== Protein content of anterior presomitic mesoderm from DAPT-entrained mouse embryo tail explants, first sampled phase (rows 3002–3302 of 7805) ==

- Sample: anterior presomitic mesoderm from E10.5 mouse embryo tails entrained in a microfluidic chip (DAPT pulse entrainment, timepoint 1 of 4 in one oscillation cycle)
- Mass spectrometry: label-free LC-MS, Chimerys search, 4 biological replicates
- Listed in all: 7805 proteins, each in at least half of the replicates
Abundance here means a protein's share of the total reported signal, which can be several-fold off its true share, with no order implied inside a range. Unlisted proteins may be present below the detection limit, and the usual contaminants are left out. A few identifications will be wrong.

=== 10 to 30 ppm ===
- 9530068E07Rik – Keratinocyte-associated transmembrane protein 2
- Abt1 – Activator of basal transcription 1
- Actbl2 – Beta-actin-like protein 2
- Actr1b – Beta-centractin
- Afap1l1 – Actin filament-associated protein 1-like 1
- Agk – Acylglycerol kinase, mitochondrial
- Aldh1a2 – Retinal dehydrogenase 2
- Aldh1b1 – Aldehyde dehydrogenase X, mitochondrial
- Ankrd28 – Serine/threonine-protein phosphatase 6 regulatory ankyrin repeat subunit A
- Anks1 – Ankyrin repeat and SAM domain-containing protein 1A
- Anxa4 – Annexin A4
- Appl1 – DCC-interacting protein 13-alpha
- Araf – Serine/threonine-protein kinase A-Raf
- Arfgef2 – Brefeldin A-inhibited guanine nucleotide-exchange protein 2
- Arih2 – Ariadne homolog 2 (Drosophila), isoform CRA_a
- Arl2 – ADP-ribosylation factor-like protein 2
- Atg5 – Autophagy protein 5
- Atp1b1 – Sodium/potassium-transporting ATPase subunit beta-1
- Atp7a – Copper-transporting ATPase 1
- Atxn7l3b – Ataxin-7-like protein 3B
- Baz2a – Bromodomain adjacent to zinc finger domain protein 2A
- Bpgm – Bisphosphoglycerate mutase
- Bri3bp – BRI3-binding protein
- Bub1b – Mitotic checkpoint serine/threonine-protein kinase BUB1 beta
- Casc3 – Protein CASC3
- Ccdc12 – Coiled-coil domain-containing protein 12
- Ccdc50 – Coiled-coil domain containing 50
- Ccdc8 – Coiled-coil domain-containing protein 8 homolog
- Ccnt1 – Cyclin-T1
- Ccnyl1 – Cyclin-Y-like protein 1
- Cdc26 – Anaphase-promoting complex subunit CDC26
- Cdebp – CDE1-binding protein CDEBP
- Cdh5 – Cadherin-5
- Cdk7 – Cyclin-dependent kinase 7
- Cep76 – Centrosomal protein of 76 kDa
- Cep97 – Centrosomal protein of 97 kDa
- Cfap20 – Cilia- and flagella-associated protein 20
- Cgn – Cingulin
- Chd3 – Chromodomain helicase DNA-binding protein 3
- Chlsn – Cholesin
- Chtf18 – CTF18, chromosome transmission fidelity factor 18 homolog (S. cerevisiae), isoform CRA_a
- Clpb – Caseinolytic peptidase B protein homolog
- Cntrob – Centrobin
- Coa7 – Cytochrome c oxidase assembly factor 7
- Cog4 – Conserved oligomeric Golgi complex subunit 4
- Cog5 – Conserved oligomeric Golgi complex subunit 5
- Cog7 – Conserved oligomeric Golgi complex subunit 7
- Commd2 – COMM domain-containing protein 2
- Copz1 – Coatomer protein complex, subunit zeta 1, isoform CRA_c
- Crip2 – Cysteine-rich protein 2
- Cxxc1 – CXXC finger 1 (PHD domain), isoform CRA_f
- Cyria – CYFIP-related Rac1 interactor A
- Dach1 – Dachshund homolog 1
- Dcaf1 – DDB1- and CUL4-associated factor 1
- Dcun1d5 – DCN1-like protein 5
- Ddx31 – ATP-dependent DNA helicase DDX31
- Dgcr8 – Microprocessor complex subunit DGCR8
- Dhodh – Dihydroorotate dehydrogenase (quinone), mitochondrial
- Dhx33 – ATP-dependent RNA helicase DHX33
- Dlg3 – Discs, large homolog 3 (Drosophila), isoform CRA_c
- Dnaaf5 – Dynein axonemal assembly factor 5
- Drosha – Ribonuclease 3
- Dtl – Denticleless protein homolog
- Dusp9 – Dual specificity protein phosphatase
- Eea1 – Early endosome antigen 1
- Eef1akmt1 – EEF1A lysine methyltransferase 1
- Efhd2 – EF-hand domain-containing protein D2
- Emsy – BRCA2-interacting transcriptional repressor EMSY
- Epha2 – Ephrin type-A receptor 2
- Ermp1 – Endoplasmic reticulum metallopeptidase 1
- Exoc4 – MKIAA1699 protein
- Exoc5 – Exocyst complex component 5
- Exoc7 – Exocyst complex component 7
- Exosc4 – Exosome complex component RRP41
- Fads1 – Acyl-CoA (8-3)-desaturase
- Fads2 – Acyl-CoA 6-desaturase
- Fam107b – Protein FAM107B
- Far1 – Fatty acyl-CoA reductase 1
- Fbxl19 – F-box/LRR-repeat protein 19
- Fbxo30 – F-box only protein 30
- Fech – Ferrochelatase, mitochondrial
- Fhod1 – FH1/FH2 domain-containing protein 1
- Fiz1 – MFLJ00416 protein
- Foxk1 – Forkhead box protein K1
- Fras1 – Extracellular matrix organizing protein FRAS1
- Fut11 – Fucosyltransferase 11
- Get4 – Golgi to ER traffic protein 4 homolog
- Gins1 – DNA replication complex GINS protein PSF1
- Gins3 – DNA replication complex GINS protein PSF3
- Gins4 – DNA replication complex GINS protein SLD5
- Gmds – GDP-mannose 4,6 dehydratase
- Gna11 – Guanine nucleotide binding protein, alpha 11
- Gnl3l – Guanine nucleotide-binding protein-like 3-like protein
- Gnpda1 – Glucosamine-6-phosphate deaminase 1
- Gpd1l – Glycerol-3-phosphate dehydrogenase
- Greb1 – Protein GREB1
- Gspt2 – Eukaryotic peptide chain release factor GTP-binding subunit ERF3B
- Gtf2f1 – General transcription factor IIF subunit 1
- Haus3 – HAUS augmin-like complex subunit 3
- Hccs – Holocytochrome c-type synthase
- Hdac3 – Histone deacetylase 3
- Hddc2 – 5'-deoxynucleotidase HDDC2
- Heg1 – Protein HEG homolog 1
- Helz – Probable helicase with zinc finger domain
- Hemgn – Hemogen
- Hs1bp3 – HCLS1-binding protein 3
- Hspbap1 – HSPB1-associated protein 1
- Hypk – Huntingtin-interacting protein K
- Iah1 – Isoamyl acetate-hydrolyzing esterase 1 homolog
- Ifitm2 – Interferon-induced transmembrane protein 2
- Igf2 – Insulin-like growth factor 2
- Impact – Protein IMPACT
- Ints8 – Integrator complex subunit 8
- Isy1 – Pre-mRNA-splicing factor ISY1 homolog
- Itpk1 – Inositol-tetrakisphosphate 1-kinase
- Kank1 – KN motif and ankyrin repeat domains 1
- Kat6a – Histone acetyltransferase
- Kcmf1 – E3 ubiquitin-protein ligase KCMF1
- Kctd15 – BTB/POZ domain-containing protein KCTD15
- Keap1 – Kelch-like ECH-associated protein 1
- Klhl22 – Kelch-like protein 22
- Klhl9 – Kelch-like protein 9
- Kti12 – Protein KTI12 homolog
- Lage3 – L antigen family, member 3
- Lgmn – Legumain
- Lpcat1 – Lysophosphatidylcholine acyltransferase 1
- Lrrc41 – Leucine-rich repeat-containing protein 41
- Ltbp1 – Latent-transforming growth factor beta-binding protein 1
- Ltn1 – E3 ubiquitin-protein ligase listerin
- Maip1 – m-AAA protease-interacting protein 1, mitochondrial
- Max – Protein max
- Mcam – Cell surface glycoprotein MUC18
- Mcat – Malonyl-CoA-acyl carrier protein transacylase, mitochondrial
- Mcm3ap – Germinal-center associated nuclear protein
- Mecp2 – Methyl-CpG-binding protein 2
- Med23 – Mediator of RNA polymerase II transcription subunit 23
- Melk – Maternal embryonic leucine zipper kinase
- Mettl13 – eEF1A lysine and N-terminal methyltransferase
- Mettl3 – N6-adenosine-methyltransferase subunit METTL3
- Mib1 – Mib1 protein
- Mpdz – Multiple PDZ domain protein
- Mrc2 – C-type mannose receptor 2
- Mrpl19 – Large ribosomal subunit protein bL19m
- Mrpl2 – Large ribosomal subunit protein uL2m
- Mrpl4 – Large ribosomal subunit protein uL4m
- Mrpl44 – Large ribosomal subunit protein mL44
- Mrpl58 – Large ribosomal subunit protein mL62
- Mrps18b – Small ribosomal subunit protein mS40
- Mrps26 – Small ribosomal subunit protein mS26
- Mrps6 – Small ribosomal subunit protein bS6m
- Msh3 – DNA mismatch repair protein Msh3
- Msra – Mitochondrial peptide methionine sulfoxide reductase
- Mtmr2 – Phosphatidylinositol-3,5-bisphosphate 3-phosphatase MTMR2
- Mtx2 – Metaxin-2
- Myl3 – Myosin light chain 3
- Myo18a – Unconventional myosin-XVIIIa
- Myo1e – Unconventional myosin-Ie
- N4bp2 – NEDD4-binding protein 2
- Nanp – N-acylneuraminate-9-phosphatase
- Napg – Putative uncharacterized protein
- Ncapd3 – Jacobsen syndrome region 2 protein
- Ndc1 – Nucleoporin NDC1
- Ndrg3 – Protein NDRG3
- Ndufb1 – NADH dehydrogenase [ubiquinone] 1 beta subcomplex subunit 1
- Ndufb5 – Putative uncharacterized protein
- Ndufb6 – NADH dehydrogenase [ubiquinone] 1 beta subcomplex subunit 6
- Ndufc2 – NADH dehydrogenase [ubiquinone] 1 subunit C2
- Nelfe – Negative elongation factor E
- Nfs1 – Cysteine desulfurase
- Nme4 – Nucleoside diphosphate kinase
- Nmt2 – Glycylpeptide N-tetradecanoyltransferase 2
- Nosip – Nitric oxide synthase-interacting protein
- Nptn – Neuroplastin
- Nrf1 – Nrf1 protein
- Nsmce3 – MFLJ00211 protein
- Nudt2 – Bis(5'-nucleosyl)-tetraphosphatase [asymmetrical]
- Nudt3 – Diphosphoinositol polyphosphate phosphohydrolase 1
- Oard1 – Putative uncharacterized protein
- Osbpl1a – Oxysterol-binding protein-related protein 1
- Pals1 – Membrane protein, palmitoylated 5 (MAGUK p55 subfamily member 5)
- Parva – Alpha-parvin
- Pawr – PRKC apoptosis WT1 regulator protein
- Paxbp1 – Uncharacterized protein
- Pccb – Propionyl-CoA carboxylase beta chain, mitochondrial
- Pcf11 – Pre-mRNA cleavage complex 2 protein Pcf11
- Pclaf – PCNA-associated factor
- Pdcd10 – Programmed cell death protein 10
- Pdcd2 – Programmed cell death 2, isoform CRA_b
- Pdxp – Chronophin
- Phactr4 – Phosphatase and actin regulator 4
- Phf2 – Lysine-specific demethylase PHF2
- Phf23 – PHD finger protein 23
- Pigt – Putative uncharacterized protein
- Pik3c3 – Phosphatidylinositol 3-kinase catalytic subunit type 3
- Pip4p2 – Type 2 phosphatidylinositol 4,5-bisphosphate 4-phosphatase
- Pkp2 – Plakophilin-2
- Plbd2 – Putative phospholipase B-like 2
- Plch1 – Phosphoinositide phospholipase C
- Pmf1 – Polyamine-modulated factor 1
- Pold3 – DNA polymerase delta subunit 3
- Polr3c – DNA-directed RNA polymerase III subunit RPC3
- Ppa2 – Inorganic pyrophosphatase 2, mitochondrial
- Pphln1 – Periphilin 1, isoform CRA_a
- Ppic – Peptidyl-prolyl cis-trans isomerase C
- Ppig – Peptidyl-prolyl cis-trans isomerase G
- Ppil4 – Peptidyl-prolyl cis-trans isomerase-like 4
- Ppm1f – Protein phosphatase 1F
- Ppox – Protoporphyrinogen oxidase
- Ppp1r1a – Protein phosphatase 1 regulatory subunit 1A
- Ppp1r2 – Protein phosphatase inhibitor 2
- Ppp2ca – Serine/threonine-protein phosphatase 2A catalytic subunit alpha isoform
- Ppp3ca – Protein phosphatase 3 catalytic subunit alpha
- Prkci – Protein kinase C
- Prps2 – Ribose-phosphate pyrophosphokinase 2
- Prune1 – Exopolyphosphatase PRUNE1
- Psmg2 – Proteasome assembly chaperone 2
- Ptar1 – Protein prenyltransferase alpha subunit repeat-containing 1
- Ptp4a2 – Protein tyrosine phosphatase type IVA 2
- Ptpn6 – Tyrosine-protein phosphatase non-receptor type
- Ptpn9 – Tyrosine-protein phosphatase non-receptor type 9
- Pwwp3a – PWWP domain-containing DNA repair factor 3A
- Q61667 – Histone H4
- Q61782 – Type I epidermal keratin mRNA, 3'end
- Qser1 – Glutamine and serine-rich protein 1
- Rabep2 – Rab GTPase-binding effector protein 2
- Rb1cc1 – RB1-inducible coiled-coil protein 1
- Rbm45 – RNA-binding protein 45
- Rcor1 – REST corepressor 1
- Rela – Transcription factor p65
- Rev1 – DNA repair protein REV1
- Rhot1 – Mitochondrial Rho GTPase 1
- Rhot2 – Mitochondrial Rho GTPase 2
- Rhpn2 – Rhophilin-2
- Ripk3 – Receptor-interacting serine/threonine-protein kinase 3
- Rnf25 – E3 ubiquitin-protein ligase RNF25
- Rpap1 – RNA polymerase II-associated protein 1
- Rrp1 – Ribosomal RNA processing protein 1 homolog A
- Rrp15 – RRP15-like protein
- Rrp8 – Ribosomal RNA-processing protein 8
- Rsbn1 – Lysine-specific demethylase 9
- Rtf2 – Putative uncharacterized protein
- Rxrb – Retinoid X receptor beta
- Scly – Selenocysteine lyase
- Sco2 – Protein SCO2 homolog, mitochondrial
- Scyl2 – SCY1-like protein 2
- Sema4c – Semaphorin-4C
- Senp7 – Sentrin-specific protease 7
- Sik3 – Serine/threonine-protein kinase SIK3
- Slc39a10 – Zinc transporter ZIP10
- Slu7 – Pre-mRNA-splicing factor SLU7
- Smap – Small acidic protein
- Smg1 – Serine/threonine-protein kinase SMG1
- Snrnp27 – U4/U6.U5 small nuclear ribonucleoprotein 27 kDa protein
- Sparc – SPARC
- Spast – Spastin
- Spice1 – Spindle and centriole-associated protein 1
- Spryd4 – SPRY domain-containing protein 4
- Ss18 – Protein SSXT
- Stam2 – Signal transducing adapter molecule 2
- Strn4 – Striatin-4
- Supv3l1 – ATP-dependent RNA helicase SUPV3L1, mitochondrial
- Taf9 – Transcription initiation factor TFIID subunit 9
- Tars2 – Threonine--tRNA ligase, mitochondrial
- Tasor – Protein TASOR
- Tbrg4 – FAST kinase domain-containing protein 4
- Tcf20 – Transcription factor 20
- Tfcp2 – Alpha-globin transcription factor CP2
- Thbs1 – Thrombospondin 1
- Tmem33 – Transmembrane protein 33
- Tmtc3 – MCG142017, isoform CRA_a
- Tox4 – MKIAA0737 protein
- Trip6 – Thyroid receptor-interacting protein 6
- Trmt6 – tRNA (adenine(58)-N(1))-methyltransferase non-catalytic subunit TRM6
- Ttc1 – Tetratricopeptide repeat protein 1
- Tti1 – TELO2-interacting protein 1 homolog
- Ttk – Dual specificity protein kinase TTK
- Txlng – Gamma-taxilin
- Ube2e2 – Ubiquitin-conjugating enzyme E2 E2
- Ubqln1 – Ubqln1 protein
- Ubr3 – E3 ubiquitin-protein ligase UBR3
- Urb1 – Nucleolar pre-ribosomal-associated protein 1
- Usp36 – Ubiquitin carboxyl-terminal hydrolase 36
- Usp42 – Ubiquitin carboxyl-terminal hydrolase 42
- Vac14 – Protein VAC14 homolog
- Vangl2 – MKIAA1215 protein
- Vps25 – Vacuolar protein-sorting-associated protein 25
- Vps35l – RIKEN cDNA 9030624J02 gene
- Vps45 – Vacuolar protein sorting-associated protein 45
- Washc1 – WASH complex subunit 1
- Wdr26 – WD repeat-containing protein 26
- Wdr76 – WD repeat-containing protein 76
- Zc2hc1a – Zinc finger C2HC domain-containing protein 1A
- Zfc3h1 – Zinc finger, C3H1-type containing
- Zfhx3 – Zinc finger homeobox protein 3
- Zfp106 – Zinc finger protein 106
- Zfp532 – Zinc finger protein 532
- Zfp644 – Zinc finger protein 644
- Znf598 – E3 ubiquitin-protein ligase ZNF598
- Znf830 – Zinc finger protein 830
- Zscan21 – Zinc finger and SCAN domain-containing protein 21
- Zwilch – Protein zwilch homolog